== Trypanosoma cruzi C4B63_69g27 Putative 35 kDa cyclophilin [A0A2V2UWG2] ==

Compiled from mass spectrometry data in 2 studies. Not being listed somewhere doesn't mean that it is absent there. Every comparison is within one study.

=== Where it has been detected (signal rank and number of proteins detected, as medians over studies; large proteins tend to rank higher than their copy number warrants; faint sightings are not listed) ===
trypomastigotes: #900 of 2300 (1 study)
cultured cells: #1400 of 3200 (1 study)
cultured cells (Trypanosoma cruzi with Rattus norvegicus): #1700 of 3100 (1 study)

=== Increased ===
metacyclic trypomastigotes vs epimastigotes [Trypanosoma cruzi Sylvio X10 metacyclic trypomastigotes purified from culture vs Trypanosoma cruzi Sylvio X10 epimastigotes from axenic culture]: 1.5x (n=4)